## Danio rerio Aspartate aminotransferase, mitochondrial (got2a)

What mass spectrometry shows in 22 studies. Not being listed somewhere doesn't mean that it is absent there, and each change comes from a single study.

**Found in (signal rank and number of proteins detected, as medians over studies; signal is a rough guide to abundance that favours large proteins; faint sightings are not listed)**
  ventricle — #16 of 5000 (1 study)
  retina — #10 of 1300 (1 study)
  atrium — #26 of 5300 (1 study)
  heart — #22 of 1200 (1 study)
  heart atrium — #27 of 830 (1 study)
  heart ventricle — #25 of 440 (1 study)
  brain — #56 of 800 (1 study)
  liver — #120 of 3000 (2 studies, 35 to 200)
  larva — #200 of 3500 (2 studies, 190 to 210)
  eye — #150 of 1700 (2 studies, 120 to 180)
  gut — #83 of 480 (1 study)
  embryo — #340 of 5700 (2 studies, 230 to 450)
  gastrointestinal tract — #190 of 1700 (1 study)
  tectum and habenula — #160 of 720 (1 study)
  PAC2 cells — #540 of 6400 (1 study)
  larval trunk — #540 of 5700 (1 study)
  testis — #250 of 1100 (1 study)
  medulla oblongata — #190 of 580 (1 study)
  endothelial cells — #940 of 2000 (1 study)
  sperm — #1800 of 4700 (1 study)

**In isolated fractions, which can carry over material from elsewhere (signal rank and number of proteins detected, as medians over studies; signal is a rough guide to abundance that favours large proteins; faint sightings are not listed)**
  heart ventricle, half-decellularized extracellular matrix — #32 of 370 (1 study)
  heart ventricle, decellularized extracellular matrix — #39 of 360 (1 study)
  skeletal muscle, mitochondria — #70 of 1100 (1 study)
  retina photoreceptors, outer segments — #72 of 1000 (1 study)

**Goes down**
  whole eyes of adult zebrafish | bbs1 knockout vs wild type | 2.2x (n=4)